H16_A0619 (YcaC related amidohydrolase) in Cupriavidus necator

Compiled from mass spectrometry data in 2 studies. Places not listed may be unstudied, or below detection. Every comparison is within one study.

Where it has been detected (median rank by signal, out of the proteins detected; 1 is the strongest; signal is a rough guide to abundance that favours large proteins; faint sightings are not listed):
cultured cells — #990 of 3100 (2 studies, 900 to 1100)

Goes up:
5% CO2 vs 0.05% CO2, in Cupriavidus necator H16 strain 2071 autotrophic cultures: 2.2-fold (n=3)

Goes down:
dilution rate 0.25 per h vs 0.05 per h, both formate-limited, in Cupriavidus necator H16 cells from substrate-limited chemostats: 4.1-fold (n=4)